Xenopus laevis psmc2 (26S proteasome regulatory subunit 7) [P46472]

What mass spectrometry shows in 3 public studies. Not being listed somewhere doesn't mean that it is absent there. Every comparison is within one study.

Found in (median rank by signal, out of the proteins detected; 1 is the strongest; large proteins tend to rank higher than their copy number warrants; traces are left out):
animal cap blastomeres [no. 450 of 740 (1 study)]

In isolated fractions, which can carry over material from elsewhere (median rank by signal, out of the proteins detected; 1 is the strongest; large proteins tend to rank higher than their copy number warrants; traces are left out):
egg extract, sucrose gradient fraction [no. 130 of 2000 (1 study)]

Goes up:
sperm chromatin re-isolated from Xenopus laevis egg extract; UV-C irradiated DNA vs untreated DNA: 2.2x (n=4)